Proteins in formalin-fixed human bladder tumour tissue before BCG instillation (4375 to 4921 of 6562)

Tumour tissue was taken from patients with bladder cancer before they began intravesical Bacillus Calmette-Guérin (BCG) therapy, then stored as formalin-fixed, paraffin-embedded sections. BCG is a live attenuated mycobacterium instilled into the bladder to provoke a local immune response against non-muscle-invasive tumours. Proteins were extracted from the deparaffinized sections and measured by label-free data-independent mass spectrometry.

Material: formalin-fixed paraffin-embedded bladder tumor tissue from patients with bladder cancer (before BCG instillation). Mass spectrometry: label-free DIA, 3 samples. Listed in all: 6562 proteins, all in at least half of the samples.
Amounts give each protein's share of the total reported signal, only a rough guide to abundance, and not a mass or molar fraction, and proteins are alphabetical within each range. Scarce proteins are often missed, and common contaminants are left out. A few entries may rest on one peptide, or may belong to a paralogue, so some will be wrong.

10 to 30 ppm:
- AAMDC – Mth938 domain-containing protein
- AATF – Protein AATF
- ABCB10 – ATP-binding cassette sub-family B member 10, mitochondrial
- ABCB7 – Iron-sulfur clusters transporter ABCB7, mitochondrial
- ABCD1 – ATP-binding cassette sub-family D member 1
- ABI3 – ABI gene family member 3
- ABLIM3 – Actin-binding LIM protein 3
- ABT1 – Activator of basal transcription 1
- ACAD11 – Acyl-CoA dehydrogenase family member 11
- ADAM17 – Disintegrin and metalloproteinase domain-containing protein 17
- ADGRG1 – Adhesion G-protein coupled receptor G1
- AEBP1 – Adipocyte enhancer-binding protein 1
- AGFG2 – Arf-GAP domain and FG repeat-containing protein 2
- AGPAT5 – 1-acyl-sn-glycerol-3-phosphate acyltransferase epsilon
- AHCYL2 – Adenosylhomocysteinase 3
- AKAP12 – A-kinase anchor protein 12
- AKAP8L – A-kinase anchor protein 8-like
- AKT1 – RAC-alpha serine/threonine-protein kinase
- AKTIP – AKT-interacting protein
- ALG11 – GDP-Man:Man(3)GlcNAc(2)-PP-Dol alpha-1,2-mannosyltransferase
- ALKBH4 – Alpha-ketoglutarate-dependent dioxygenase alkB homolog 4
- AMPD3 – AMP deaminase 3
- ANAPC4 – Anaphase-promoting complex subunit 4
- ANKRD10 – Ankyrin repeat domain-containing protein 10
- ANKRD27 – Ankyrin repeat domain-containing protein 27
- APBB1IP – Amyloid beta A4 precursor protein-binding family B member 1-interacting protein
- APIP – Methylthioribulose-1-phosphate dehydratase
- AQP1 – Aquaporin-1
- ARFGAP1 – ADP-ribosylation factor GTPase-activating protein 1
- ARHGAP18 – Rho GTPase-activating protein 18
- ARHGAP25 – Rho GTPase-activating protein 25
- ARHGAP9 – Rho GTPase-activating protein 9
- ARHGEF12 – Rho guanine nucleotide exchange factor 12
- ARHGEF18 – Rho guanine nucleotide exchange factor 18
- ARHGEF2 – Rho guanine nucleotide exchange factor 2
- ARMC1 – Armadillo repeat-containing protein 1
- ARMCX1 – Armadillo repeat-containing X-linked protein 1
- ARMCX2 – Armadillo repeat-containing X-linked protein 2
- ASF1B – Histone chaperone ASF1B
- ATL2 – Atlastin-2
- ATP5MC1/ATP5MC3/ATP5MC2 – ATP synthase F(0) complex subunit C1, mitochondrial
- ATP5MJ – ATP synthase F(0) complex subunit j, mitochondrial
- ATPAF1 – ATP synthase mitochondrial F1 complex assembly factor 1
- ATXN3 – Ataxin-3
- AURKAIP1 – Small ribosomal subunit protein mS38
- B4GALT1 – Beta-1,4-galactosyltransferase 1
- BCKDK – Branched-chain alpha-ketoacid dehydrogenase kinase
- BCS1L – Mitochondrial chaperone BCS1
- BIN2 – Bridging integrator 2
- BRAF – Serine/threonine-protein kinase B-raf
- BRD4 – Bromodomain-containing protein 4
- BRD8 – Bromodomain-containing protein 8
- BUD13 – BUD13 homolog
- C1GALT1 – Glycoprotein-N-acetylgalactosamine 3-beta-galactosyltransferase 1
- C1orf122 – Uncharacterized protein C1orf122
- C1orf198 – Uncharacterized protein C1orf198
- CA3 – Carbonic anhydrase 3
- CAMLG – Guided entry of tail-anchored proteins factor CAMLG
- CAP2 – Adenylyl cyclase-associated protein 2
- CAPN7 – Calpain-7
- CAV2 – Caveolin-2
- CBX1 – Chromobox protein homolog 1
- CCDC51 – Mitochondrial potassium channel
- CCDC86 – Coiled-coil domain-containing protein 86
- CCNDBP1 – Cyclin-D1-binding protein 1
- CCNY – Cyclin-Y
- CD151 – CD151 antigen
- CD37 – Leukocyte antigen CD37
- CD58 – Lymphocyte function-associated antigen 3
- CD99 – CD99 antigen
- CDC16 – Cell division cycle protein 16 homolog
- CDK7 – Cyclin-dependent kinase 7
- CDKN2AIPNL – CDKN2AIP N-terminal-like protein
- CEP43 – Centrosomal protein 43
- CES1 – Liver carboxylesterase 1
- CGN – Cingulin
- CHCHD6 – MICOS complex subunit MIC25
- CHD1L – Chromodomain-helicase-DNA-binding protein 1-like
- CKS1B – Cyclin-dependent kinases regulatory subunit 1
- CLASP1 – CLIP-associating protein 1
- CLCC1 – Chloride channel CLIC-like protein 1
- CLIC6 – Chloride intracellular channel protein 6
- CLIP2 – CAP-Gly domain-containing linker protein 2
- CMTM7 – CKLF-like MARVEL transmembrane domain-containing protein 7
- CNOT6L – CCR4-NOT transcription complex subunit 6-like
- COA6 – Cytochrome c oxidase assembly factor 6 homolog
- COL24A1 – Collagen alpha-1(XXIV) chain
- COL4A6 – Collagen alpha-6(IV) chain
- COMMD1 – COMM domain-containing protein 1
- COPS7B – COP9 signalosome complex subunit 7b
- CPM – Carboxypeptidase M
- CRELD2 – Protein disulfide isomerase CRELD2
- CRLF3 – Cytokine receptor-like factor 3
- CRMP1 – Dihydropyrimidinase-related protein 1
- CROCC – Rootletin
- CRYBG2 – Beta/gamma crystallin domain-containing protein 2
- CTSV – Cathepsin L2
- CTTNBP2NL – CTTNBP2 N-terminal-like protein
- CWC15 – Spliceosome-associated protein CWC15 homolog
- CWC27 – Spliceosome-associated protein CWC27 homolog
- CYBC1 – Cytochrome b-245 chaperone 1
- CYP24A1 – 1,25-dihydroxyvitamin D(3) 24-hydroxylase, mitochondrial
- CYRIA – CYFIP-related Rac1 interactor A
- CYSTM1 – Cysteine-rich and transmembrane domain-containing protein 1
- D2HGDH – D-2-hydroxyglutarate dehydrogenase, mitochondrial
- DCTD – Deoxycytidylate deaminase
- DDR1 – Epithelial discoidin domain-containing receptor 1
- DDX56 – Probable ATP-dependent RNA helicase DDX56
- DGUOK – Deoxyguanosine kinase, mitochondrial
- DHFR – Dihydrofolate reductase
- DHPS – Deoxyhypusine synthase
- DHRS1 – Dehydrogenase/reductase SDR family member 1
- DHRS3 – Short-chain dehydrogenase/reductase 3
- DHTKD1 – 2-oxoadipate dehydrogenase complex component E1
- DHX40 – Probable ATP-dependent RNA helicase DHX40
- DIDO1 – Death-inducer obliterator 1
- DIP2B – Disco-interacting protein 2 homolog B
- DMAP1 – DNA methyltransferase 1-associated protein 1
- DNAAF10 – Dynein axonemal assembly factor 10
- DNAJA4 – DnaJ homolog subfamily A member 4
- DNAJB4 – DnaJ homolog subfamily B member 4
- DNAJB6 – DnaJ homolog subfamily B member 6
- DNAJC1 – DnaJ homolog subfamily C member 1
- DNM3 – Dynamin-3
- DOCK2 – Dedicator of cytokinesis protein 2
- DPH2 – 2-(3-amino-3-carboxypropyl)histidine synthase subunit 2
- DPYD – Dihydropyrimidine dehydrogenase [NADP(+)]
- DSG3 – Desmoglein-3
- DYNLT1 – Dynein light chain Tctex-type 1
- ECE1 – Endothelin-converting enzyme 1
- ECM1 – Extracellular matrix protein 1
- EDEM3 – ER degradation-enhancing alpha-mannosidase-like protein 3
- EFL1 – Elongation factor-like GTPase 1
- EGLN1 – Egl nine homolog 1
- EHF – ETS homologous factor
- EIF2AK4 – eIF-2-alpha kinase GCN2
- EIF4E2 – Eukaryotic translation initiation factor 4E type 2
- ELF3 – ETS-related transcription factor Elf-3
- ELOVL1 – Very long chain fatty acid elongase 1
- ELP2 – Elongator complex protein 2
- ELP6 – Elongator complex protein 6
- EMC6 – ER membrane protein complex subunit 6
- EML1 – Echinoderm microtubule-associated protein-like 1
- ENDOG – Endonuclease G, mitochondrial
- ENOSF1 – Mitochondrial enolase superfamily member 1
- EOLA1/EOLA2 – Protein EOLA1
- EPHA2 – Ephrin type-A receptor 2
- EPN2 – Epsin-2
- ERBIN – Erbin
- ERGIC3 – Endoplasmic reticulum-Golgi intermediate compartment protein 3
- ERVK-18/ERVK-19/ERVK-21/… – Endogenous retrovirus group K member 18 Env polyprotein
- ETFRF1 – Electron transfer flavoprotein regulatory factor 1
- EXOC1 – Exocyst complex component 1
- EXOC6B – Exocyst complex component 6B
- FADD – FAS-associated death domain protein
- FAM118A – Protein FAM118A
- FAM186B – Protein FAM186B
- FAM20B – Glycosaminoglycan xylosylkinase
- FAM91A1 – Protein FAM91A1
- FBLIM1 – Filamin-binding LIM protein 1
- FBXL20 – F-box/LRR-repeat protein 20
- FBXO4 – F-box only protein 4
- FBXO45 – F-box/SPRY domain-containing protein 1
- FCGR2C – Low affinity immunoglobulin gamma Fc region receptor II-c
- FDX1 – Adrenodoxin, mitochondrial
- FGL2 – Fibroleukin
- FHL3 – Four and a half LIM domains protein 3
- FNBP1L – Formin-binding protein 1-like
- FPGT – Fucose-1-phosphate guanylyltransferase
- FTSJ3 – pre-rRNA 2'-O-ribose RNA methyltransferase FTSJ3
- FYCO1 – FYVE and coiled-coil domain-containing protein 1
- FZD6 – Frizzled-6
- GALT – Galactose-1-phosphate uridylyltransferase
- GATAD2B – Transcriptional repressor p66-beta
- GFER – FAD-linked sulfhydryl oxidase ALR
- GGA1 – ADP-ribosylation factor-binding protein GGA1
- GGA3 – ADP-ribosylation factor-binding protein GGA3
- GJA8 – Gap junction alpha-8 protein
- GNA15 – Guanine nucleotide-binding protein subunit alpha-15
- GNPTG – N-acetylglucosamine-1-phosphotransferase subunit gamma
- GOLGA1 – Golgin subfamily A member 1
- GOLIM4 – Golgi integral membrane protein 4
- GOPC – Golgi-associated PDZ and coiled-coil motif-containing protein
- GP9 – Platelet glycoprotein IX
- GSTA1 – Glutathione S-transferase A1
- GSTT2/GSTT2B – Glutathione S-transferase theta-2
- GSTZ1 – Maleylacetoacetate isomerase
- GTF3C1 – General transcription factor 3C polypeptide 1
- GTF3C2 – General transcription factor 3C polypeptide 2
- GTF3C3 – General transcription factor 3C polypeptide 3
- GUF1 – Translation factor GUF1, mitochondrial
- GYPC – Glycophorin-C
- GZMK – Granzyme K
- HBQ1 – Hemoglobin subunit theta-1
- HEATR5B – HEAT repeat-containing protein 5B
- HECTD1 – E3 ubiquitin-protein ligase HECTD1
- HELZ2 – 3'-5' exoribonuclease HELZ2
- HLA-DMB – HLA class II histocompatibility antigen, DM beta chain
- HLA-DOA – HLA class II histocompatibility antigen, DO alpha chain
- HLA-F – HLA class I histocompatibility antigen, alpha chain F
- HLCS – Biotin--protein ligase
- HLTF – Helicase-like transcription factor
- HMCES – Abasic site processing protein HMCES
- HPR – Haptoglobin-related protein
- HSD17B7 – 3-keto-steroid reductase/17-beta-hydroxysteroid dehydrogenase 7
- HSF1 – Heat shock factor protein 1
- HSPA12A – Heat shock 70 kDa protein 12A
- HSPA1L – Heat shock 70 kDa protein 1-like
- IDNK – Probable gluconokinase
- IFI44 – Interferon-induced protein 44
- IGFBP7 – Insulin-like growth factor-binding protein 7
- IGHV1-46 – Immunoglobulin heavy variable 1-46
- IGHV3-13 – Immunoglobulin heavy variable 3-13
- IGHV5-51 – Immunoglobulin heavy variable 5-51
- IGKJ1 – Immunoglobulin kappa joining 1
- IGKV1-17 – Immunoglobulin kappa variable 1-17
- IGLV3-9/IGLV3-21 – Immunoglobulin lambda variable 3-9
- IGLV8-61 – Immunoglobulin lambda variable 8-61
- IKBKG – NF-kappa-B essential modulator
- INPP4B – Inositol polyphosphate 4-phosphatase type II
- INPP5K – Inositol polyphosphate 5-phosphatase K
- INTS14 – Integrator complex subunit 14
- INTS4 – Integrator complex subunit 4
- INTS7 – Integrator complex subunit 7
- IRAG2 – Inositol 1,4,5-triphosphate receptor associated 2
- IRF9 – Interferon regulatory factor 9
- ITGA7 – Integrin alpha-7
- ITGAX – Integrin alpha-X
- ITIH3 – Inter-alpha-trypsin inhibitor heavy chain H3
- ITM2B – Integral membrane protein 2B
- ITPR3 – Inositol 1,4,5-trisphosphate-gated calcium channel ITPR3
- ITPRID2 – Protein ITPRID2
- JMJD7 – Bifunctional peptidase and (3S)-lysyl hydroxylase JMJD7
- KATNA1 – Katanin p60 ATPase-containing subunit A1
- KCNAB2 – Voltage-gated potassium channel subunit beta-2
- KCNJ15 – ATP-sensitive inward rectifier potassium channel 15
- KIF5C – Kinesin heavy chain isoform 5C
- KLK6 – Kallikrein-6
- KLKB1 – Plasma kallikrein
- KRR1 – KRR1 small subunit processome component homolog
- KXD1 – KxDL motif-containing protein 1
- LAMB3 – Laminin subunit beta-3
- LAMTOR5 – Ragulator complex protein LAMTOR5
- LANCL2 – LanC-like protein 2
- LIMS2 – LIM and senescent cell antigen-like-containing domain protein 2
- LIPE – Hormone-sensitive lipase
- LLPH – Protein LLP homolog
- LMF2 – Lipase maturation factor 2
- LPGAT1 – Acyl-CoA:lysophosphatidylglycerol acyltransferase 1
- LRATD2 – Protein LRATD2
- LRRC20 – Leucine-rich repeat-containing protein 20
- LRRFIP2 – Leucine-rich repeat flightless-interacting protein 2
- LTN1 – E3 ubiquitin-protein ligase listerin
- LTV1 – Protein LTV1 homolog
- LYAR – Cell growth-regulating nucleolar protein
- LYRM7 – Complex III assembly factor LYRM7
- MAEA – E3 ubiquitin-protein transferase MAEA
- MAGEB16/MAGEB17/MAGEB18 – Melanoma-associated antigen B16
- MAP2 – Microtubule-associated protein 2
- MAP2K7 – Dual specificity mitogen-activated protein kinase kinase 7
- MAPK10 – Mitogen-activated protein kinase 10
- MBD3 – Methyl-CpG-binding domain protein 3
- MCL1 – Induced myeloid leukemia cell differentiation protein Mcl-1
- MED1 – Mediator of RNA polymerase II transcription subunit 1
- MED15 – Mediator of RNA polymerase II transcription subunit 15
- MED17 – Mediator of RNA polymerase II transcription subunit 17
- MED18 – Mediator of RNA polymerase II transcription subunit 18
- MEPCE – 7SK snRNA methylphosphate capping enzyme
- METTL9 – Protein-L-histidine N-pros-methyltransferase
- MFSD10 – Major facilitator superfamily domain-containing protein 10
- MGP – Matrix Gla protein
- MICALL1 – MICAL-like protein 1
- MIER1 – Mesoderm induction early response protein 1
- MIOS – GATOR2 complex protein MIOS
- MIS12 – Protein MIS12 homolog
- MIX23 – Protein MIX23
- MLF2 – Myeloid leukemia factor 2
- MOSPD2 – Motile sperm domain-containing protein 2
- MPHOSPH8 – M-phase phosphoprotein 8
- MPP1 – 55 kDa erythrocyte membrane protein
- MPZ – Myelin protein P0
- MPZL1 – Myelin protein zero-like protein 1
- MRM1 – rRNA methyltransferase 1, mitochondrial
- MRPL10 – Large ribosomal subunit protein uL10m
- MRPL28 – Large ribosomal subunit protein bL28m
- MST1 – Hepatocyte growth factor-like protein
- MSTO1 – Protein misato homolog 1
- MTG1 – Mitochondrial ribosome-associated GTPase 1
- MTHFS – 5-formyltetrahydrofolate cyclo-ligase
- MTIF3 – Translation initiation factor IF-3, mitochondrial
- MTMR9 – Myotubularin-related protein 9
- NAA40 – N-alpha-acetyltransferase 40
- NBAS – NBAS subunit of NRZ tethering complex
- NBPF7P – Putative NBPF family member NBPF7
- NCAPD2 – Condensin complex subunit 1
- NCAPH – Condensin complex subunit 2
- NCBP2 – Nuclear cap-binding protein subunit 2
- NDUFA4L2 – NADH dehydrogenase [ubiquinone] 1 alpha subcomplex subunit 4-like 2
- NDUFAF7 – Protein arginine methyltransferase NDUFAF7, mitochondrial
- NDUFC1 – NADH dehydrogenase [ubiquinone] 1 subunit C1, mitochondrial
- NECTIN1 – Nectin-1
- NFATC2IP – NFATC2-interacting protein
- NFKBIA – NF-kappa-B inhibitor alpha
- NHLRC3 – NHL repeat-containing protein 3
- NIP7 – 60S ribosome subunit biogenesis protein NIP7 homolog
- NOL6 – Nucleolar protein 6
- NOP10 – H/ACA ribonucleoprotein complex subunit 3
- NOP9 – Nucleolar protein 9
- NRF1 – Nuclear respiratory factor 1
- NTHL1 – Endonuclease III-like protein 1
- NUMB – Protein numb homolog
- NUP88 – Nuclear pore complex protein Nup88
- ORMDL3 – ORM1-like protein 3
- OSBPL10 – Oxysterol-binding protein-related protein 10
- OSBPL1A – Oxysterol-binding protein-related protein 1
- OTULIN – Ubiquitin thioesterase otulin
- OXNAD1 – Oxidoreductase NAD-binding domain-containing protein 1
- P3H3 – Prolyl 3-hydroxylase 3
- PACC1 – Proton-activated chloride channel
- PADI4 – Protein-arginine deiminase type-4
- PALM2AKAP2 – PALM2-AKAP2 fusion protein
- PAM16 – Mitochondrial import inner membrane translocase subunit TIM16
- PARD3 – Partitioning defective 3 homolog
- PARVG – Gamma-parvin
- PATZ1 – POZ-, AT hook-, and zinc finger-containing protein 1
- PAXBP1 – PAX3- and PAX7-binding protein 1
- PBLD – Phenazine biosynthesis-like domain-containing protein
- PCDH1 – Protocadherin-1
- PDHX – Pyruvate dehydrogenase protein X component, mitochondrial
- PDK3 – [Pyruvate dehydrogenase (acetyl-transferring)] kinase isozyme 3, mitochondrial
- PDRG1 – p53 and DNA damage-regulated protein 1
- PELO – Protein pelota homolog
- PEX5 – Peroxisomal targeting signal 1 receptor
- PGGT1B – Geranylgeranyl transferase type-1 subunit beta
- PHF2 – Lysine-specific demethylase PHF2
- PHIP – PH-interacting protein
- PHKG2 – Phosphorylase b kinase gamma catalytic chain, liver/testis isoform
- PHYH – Phytanoyl-CoA dioxygenase, peroxisomal
- PICK1 – PRKCA-binding protein
- PIGT – GPI-anchor transamidase component PIGT
- PIK3R1 – Phosphatidylinositol 3-kinase regulatory subunit alpha
- PIP4K2B – Phosphatidylinositol 5-phosphate 4-kinase type-2 beta
- PITPNM1 – Membrane-associated phosphatidylinositol transfer protein 1
- PLCG1 – 1-phosphatidylinositol 4,5-bisphosphate phosphodiesterase gamma-1
- PLCG2 – 1-phosphatidylinositol 4,5-bisphosphate phosphodiesterase gamma-2
- PLEKHA5 – Pleckstrin homology domain-containing family A member 5
- PLIN2 – Perilipin-2
- PLOD2 – Procollagen-lysine,2-oxoglutarate 5-dioxygenase 2
- PLPP1 – Phospholipid phosphatase 1
- PLPP6 – Polyisoprenoid diphosphate/phosphate phosphohydrolase PLPP6
- POU2F2 – POU domain, class 2, transcription factor 2
- PPP1R10 – Serine/threonine-protein phosphatase 1 regulatory subunit 10
- PPP2R5A – Serine/threonine-protein phosphatase 2A 56 kDa regulatory subunit alpha isoform
- PPP2R5C – Serine/threonine-protein phosphatase 2A 56 kDa regulatory subunit gamma isoform
- PPP3R1 – Calcineurin subunit B type 1
- PQBP1 – Polyglutamine-binding protein 1
- PRCC – Proline-rich protein PRCC
- PRIM2 – DNA primase large subunit
- PRPF39 – Pre-mRNA-processing factor 39
- PRRC2B – Protein PRRC2B
- PRUNE1 – Exopolyphosphatase PRUNE1
- PTEN – Phosphatidylinositol 3,4,5-trisphosphate 3-phosphatase and dual-specificity protein phosphatase PTEN
- PTMS – Parathymosin
- PTPN2 – Tyrosine-protein phosphatase non-receptor type 2
- PTPRE – Receptor-type tyrosine-protein phosphatase epsilon
- PUM2 – Pumilio homolog 2
- PWP1 – Periodic tryptophan protein 1 homolog
- PXMP4 – Peroxisomal membrane protein 4
- PYCR1 – Pyrroline-5-carboxylate reductase 1, mitochondrial
- RAB20 – Ras-related protein Rab-20
- RABAC1 – Prenylated Rab acceptor protein 1
- RALGAPA2 – Ral GTPase-activating protein subunit alpha-2
- RBM27 – RNA-binding protein 27
- RBM3 – RNA-binding protein 3
- RBM45 – RNA-binding protein 45
- RBPJ – Recombining binding protein suppressor of hairless
- RDH10 – Retinol dehydrogenase 10
- REL – Proto-oncogene c-Rel
- RETREG2 – Reticulophagy regulator 2
- RFC1 – Replication factor C subunit 1
- RFC3 – Replication factor C subunit 3
- RHCE/RHD – Blood group Rh(CE) polypeptide
- RIPK1 – Receptor-interacting serine/threonine-protein kinase 1
- RIPOR1 – Rho family-interacting cell polarization regulator 1
- RNF170 – E3 ubiquitin-protein ligase RNF170
- ROGDI – Protein rogdi homolog
- RPS19BP1 – Active regulator of SIRT1
- RPS6KB1 – Ribosomal protein S6 kinase beta-1
- RRM2B – Ribonucleoside-diphosphate reductase subunit M2 B
- RWDD1 – RWD domain-containing protein 1
- S100B – Protein S100-B
- SAMD9 – Sterile alpha motif domain-containing protein 9
- SAP30L – Histone deacetylase complex subunit SAP30L
- SBNO1 – Protein strawberry notch homolog 1
- SCFD2 – Sec1 family domain-containing protein 2
- SDF4 – 45 kDa calcium-binding protein
- SEC11B – Putative signal peptidase complex catalytic subunit SEC11B
- SELPLG – P-selectin glycoprotein ligand 1
- SEMA4B – Semaphorin-4B
- SEPTIN1 – Septin-1
- SEPTIN3 – Neuronal-specific septin-3
- SERPINA10 – Protein Z-dependent protease inhibitor
- SERPINE2 – Glia-derived nexin
- SGCD – Delta-sarcoglycan
- SGSM3 – Small G protein signaling modulator 3
- SH3BGRL2 – SH3 domain-binding glutamic acid-rich-like protein 2
- SH3PXD2B – SH3 and PX domain-containing protein 2B
- SHBG – Sex hormone-binding globulin
- SHOC2 – Leucine-rich repeat protein SHOC-2
- SIN3A – Paired amphipathic helix protein Sin3a
- SIRT3 – NAD-dependent protein deacetylase sirtuin-3, mitochondrial
- SLC14A1 – Urea transporter 1
- SLC1A4 – Neutral amino acid transporter A
- SLC25A46 – Mitochondrial outer membrane protein SLC25A46
- SLC27A2 – Long-chain fatty acid transport protein 2
- SLC30A9 – Proton-coupled zinc antiporter SLC30A9, mitochondrial
- SLC35B2 – Adenosine 3'-phospho 5'-phosphosulfate transporter 1
- SLC44A4 – Choline transporter-like protein 4
- SLC4A1AP – Kanadaptin
- SLC66A3 – Solute carrier family 66 member 3
- SLC9A1 – Sodium/hydrogen exchanger 1
- SMAD4 – Mothers against decapentaplegic homolog 4
- SMAP – Small acidic protein
- SMC2 – Structural maintenance of chromosomes protein 2
- SNF8 – Vacuolar-sorting protein SNF8
- SNIP1 – Smad nuclear-interacting protein 1
- SNX15 – Sorting nexin-15
- SNX18 – Sorting nexin-18
- SNX24 – Sorting nexin-24
- SPG7 – Mitochondrial inner membrane m-AAA protease component paraplegin
- SPNS1 – Protein spinster homolog 1
- SRA1 – Steroid receptor RNA activator 1
- SRPK2 – SRSF protein kinase 2
- SS18 – Protein SSXT
- SSU72 – RNA polymerase II subunit A C-terminal domain phosphatase SSU72
- STAM – Signal transducing adapter molecule 1
- STAMBP – STAM-binding protein
- STEAP2 – Metalloreductase STEAP2
- STEAP4 – Metalloreductase STEAP4
- STK11IP – Serine/threonine-protein kinase 11-interacting protein
- SUMF1 – Formylglycine-generating enzyme
- SURF6 – Surfeit locus protein 6
- SUSD2 – Sushi domain-containing protein 2
- SYAP1 – Synapse-associated protein 1
- SYK – Tyrosine-protein kinase SYK
- SYNE2 – Nesprin-2
- SYT7 – Synaptotagmin-7
- TACO1 – Translational activator of cytochrome c oxidase 1
- TAPBPL – Tapasin-related protein
- TATDN1 – Deoxyribonuclease TATDN1
- TBC1D1 – TBC1 domain family member 1
- TBC1D13 – TBC1 domain family member 13
- TBCE – Tubulin-specific chaperone E
- TBX3 – T-box transcription factor TBX3
- TDRKH – Tudor and KH domain-containing protein
- TELO2 – Telomere length regulation protein TEL2 homolog
- TERF2IP – Telomeric repeat-binding factor 2-interacting protein 1
- TFB1M – Dimethyladenosine transferase 1, mitochondrial
- THTPA – Thiamine-triphosphatase
- TIMM10 – Mitochondrial import inner membrane translocase subunit Tim10
- TIMM10B – Mitochondrial import inner membrane translocase subunit Tim10 B
- TIMM21 – Mitochondrial import inner membrane translocase subunit Tim21
- TIMP3 – Metalloproteinase inhibitor 3
- TJP3 – Tight junction protein ZO-3
- TLE5 – TLE family member 5
- TMA16 – Translation machinery-associated protein 16
- TMBIM6 – Bax inhibitor 1
- TMED3 – Transmembrane emp24 domain-containing protein 3
- TMEM101 – Transmembrane protein 101
- TMEM115 – Transmembrane protein 115
- TMEM119 – Transmembrane protein 119
- TMEM134 – Transmembrane protein 134
- TMEM223 – Transmembrane protein 223
- TMEM45B – Transmembrane protein 45B
- TMEM51 – Transmembrane protein 51
- TMEM87A – Transmembrane protein 87A
- TMLHE – Trimethyllysine dioxygenase, mitochondrial
- TMOD1 – Tropomodulin-1
- TMTC3 – Protein O-mannosyl-transferase TMTC3
- TMUB1 – Transmembrane and ubiquitin-like domain-containing protein 1
- TNFAIP8 – Tumor necrosis factor alpha-induced protein 8
- TNFAIP8L2 – Tumor necrosis factor alpha-induced protein 8-like protein 2
- TOM1L1 – TOM1-like protein 1
- TP63 – Tumor protein 63
- TRAF2 – TNF receptor-associated factor 2
- TRAPPC6A – Trafficking protein particle complex subunit 6A
- TRAPPC6B – Trafficking protein particle complex subunit 6B
- TREX1 – Three-prime repair exonuclease 1
- TRIM47 – E3 ubiquitin-protein ligase TRIM47
- TRIM5 – Tripartite motif-containing protein 5
- TRIM65 – E3 ubiquitin-protein ligase TRIM65
- TRIOBP – TRIO and F-actin-binding protein
- TRMT2A – tRNA (uracil-5-)-methyltransferase homolog A
- TSPAN14 – Tetraspanin-14
- TSPAN9 – Tetraspanin-9
- TTC19 – Tetratricopeptide repeat protein 19, mitochondrial
- TTC39C – Tetratricopeptide repeat protein 39C
- TTI1 – TELO2-interacting protein 1 homolog
- TUBB1 – Tubulin beta-1 chain
- TUSC2 – Tumor suppressor candidate 2
- TXNL4A – Thioredoxin-like protein 4A
- TXNRD2 – Thioredoxin reductase 2, mitochondrial
- TYK2 – Non-receptor tyrosine-protein kinase TYK2
- TYROBP – TYRO protein tyrosine kinase-binding protein
- UBAP2 – Ubiquitin-associated protein 2
- UBE2Q1 – Ubiquitin-conjugating enzyme E2 Q1
- UBFD1 – Ubiquitin domain-containing protein UBFD1
- UEVLD – Ubiquitin-conjugating enzyme E2 variant 3
- UFSP2 – Ufm1-specific protease 2
- ULBP2 – UL16-binding protein 2
- UPK3BL1/UPK3BL2 – Uroplakin-3b-like protein 1
- UPP1 – Uridine phosphorylase 1
- USP19 – Ubiquitin carboxyl-terminal hydrolase 19
- USP24 – Ubiquitin carboxyl-terminal hydrolase 24
- USP25 – Ubiquitin carboxyl-terminal hydrolase 25
- USP47 – Ubiquitin carboxyl-terminal hydrolase 47
- USP8 – Ubiquitin carboxyl-terminal hydrolase 8
- UTP15 – U3 small nucleolar RNA-associated protein 15 homolog
- UTP4 – U3 small nucleolar RNA-associated protein 4 homolog
- UXS1 – UDP-glucuronic acid decarboxylase 1
- VAV1 – Proto-oncogene vav
- VIRMA – Protein virilizer homolog
- VPS13A – Intermembrane lipid transfer protein VPS13A
- VPS41 – Vacuolar protein sorting-associated protein 41 homolog
- VRK1 – Serine/threonine-protein kinase VRK1
- VRK3 – Serine/threonine-protein kinase VRK3
- VTI1A – Vesicle transport through interaction with t-SNAREs homolog 1A
- WASHC2A/WASHC2C – WASH complex subunit 2A
- WDR3 – WD repeat-containing protein 3
- WDR43 – WD repeat-containing protein 43
- WDR44 – WD repeat-containing protein 44
- WDR54 – WD repeat-containing protein 54
- WDR81 – WD repeat-containing protein 81
- WHR1 – Winged helix repair factor 1
- WIPI2 – WD repeat domain phosphoinositide-interacting protein 2
- WLS – Protein wntless homolog
- WTAP – Pre-mRNA-splicing regulator WTAP
- XYLB – Xylulose kinase
- YIF1B – Protein YIF1B
- YME1L1 – ATP-dependent zinc metalloprotease YME1L1
- YPEL5 – Protein yippee-like 5
- ZBTB7A – Zinc finger and BTB domain-containing protein 7A
- ZC2HC1A – Zinc finger C2HC domain-containing protein 1A
- ZC3HC1 – Zinc finger C3HC-type protein 1
- ZNF385A – Zinc finger protein 385A
- ZNF428 – Zinc finger protein 428
- ZZEF1 – Zinc finger ZZ-type and EF-hand domain-containing protein 1